# pbdc1, Polysaccharide biosynthesis domain-containing 1, Danio rerio

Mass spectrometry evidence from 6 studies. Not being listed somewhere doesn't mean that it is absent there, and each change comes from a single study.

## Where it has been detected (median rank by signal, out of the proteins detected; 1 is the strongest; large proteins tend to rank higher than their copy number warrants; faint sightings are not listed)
- endothelial cells; no. 1000 of 2000 (1 study)
- PAC2 cells; no. 2200 of 6400 (1 study)
- embryo; no. 2000 of 3800 (1 study)
- ventricle; no. 2500 of 5000 (1 study)
- larval trunk; no. 3300 of 5700 (1 study)
- atrium; no. 3200 of 5300 (1 study)
- liver; no. 3300 of 5200 (1 study)

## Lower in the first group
- day 28 (late stationary phase) vs day 4 (early exponential phase) — zebrafish PAC2 embryonic cell line cultured cells — 2.1-fold (n=3)
- day 18 (early stationary phase) vs day 7 (mid-exponential phase) — zebrafish PAC2 embryonic cell line cultured cells — 1.5-fold (n=3)